# Sus scrofa BCS1L (Mitochondrial chaperone BCS1)

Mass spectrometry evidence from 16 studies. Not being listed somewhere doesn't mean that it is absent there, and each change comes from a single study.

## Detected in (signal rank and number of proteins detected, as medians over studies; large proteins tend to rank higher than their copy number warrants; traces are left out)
  oocytes  rank 130 of 1700 (1 study)
  left ventricle  rank 290 of 5000 (1 study)
  right ventricle  rank 320 of 5000 (1 study)
  right atrium  rank 400 of 5200 (1 study)
  left atrium  rank 440 of 5200 (1 study)
  anterior pituitary cells  rank 1100 of 6400 (1 study)
  heart  rank 770 of 1400 (1 study)
  sperm  rank 780 of 1300 (1 study)
  heart left ventricle  rank 1400 of 3500 (1 study)
  heart  rank 1200 of 2400 (1 study)
  caudate nucleus  rank 1900 of 5100 (1 study)
  cerebral cortex  rank 2100 of 4600 (1 study)
  cecum  rank 1800 of 3500 (1 study)
  liver  rank 2700 of 5600 (1 study)
  pancreas  rank 2900 of 6500 (2 studies, 2600 to 3200)
  kidney  rank 2100 of 3300 (1 study)
  proximal colon  rank 2300 of 3500 (1 study)
  pituitary gland  rank 3700 of 6400 (1 study)
  longissimus dorsi muscle  rank 3300 of 5100 (1 study)
  pancreatic ductal organoids  rank 4300 of 8300 (1 study)